# Nck-associated protein 1 (nckap1) in Danio rerio [B0S6R1]

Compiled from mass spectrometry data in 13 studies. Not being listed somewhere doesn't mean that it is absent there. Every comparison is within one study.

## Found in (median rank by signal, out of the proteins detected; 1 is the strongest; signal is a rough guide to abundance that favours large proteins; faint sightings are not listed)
- retina [no. 100 of 1300 (1 study)]
- brain [no. 120 of 800 (1 study)]
- embryo [no. 960 of 7700 (1 study)]
- PAC2 cells [no. 1100 of 6400 (1 study)]
- sperm [no. 980 of 4700 (1 study)]
- telencephalon [no. 410 of 700 (1 study)]
- larva [no. 670 of 1300 (1 study)]
- eye [no. 1200 of 2700 (1 study)]
- gastrointestinal tract [no. 1100 of 1700 (1 study)]
- larval trunk [no. 2500 of 5700 (1 study)]
- ventricle [no. 2600 of 5000 (1 study)]
- atrium [no. 2700 of 5300 (1 study)]
- liver [no. 3200 of 5200 (1 study)]

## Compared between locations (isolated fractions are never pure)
- lens nucleus vs lens cortex [lens of adult wild-type AB zebrafish]: 1.7× higher (n=3)